Bacteroides thetaiotaomicron BT_3407, ABC transporter ATP-binding protein

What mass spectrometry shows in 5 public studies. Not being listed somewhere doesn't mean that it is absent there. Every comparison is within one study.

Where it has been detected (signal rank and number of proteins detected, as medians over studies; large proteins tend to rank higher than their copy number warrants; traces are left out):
• cultured cells (Bacteroides thetaiotaomicron with Agathobacter rectalis); rank 290 of 2000 (1 study)
• cultured cells; rank 300 of 1900 (4 studies, 270 to 340)

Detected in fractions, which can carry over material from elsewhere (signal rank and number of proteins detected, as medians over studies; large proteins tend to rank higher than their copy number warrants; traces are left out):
• cultured cells, membranes; rank 630 of 3200 (1 study)

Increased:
• BT1221 (G6PDH) deletion vs wild type, in whole cells of Bacteroides thetaiotaomicron VPI-5482: 1.7× (n=6)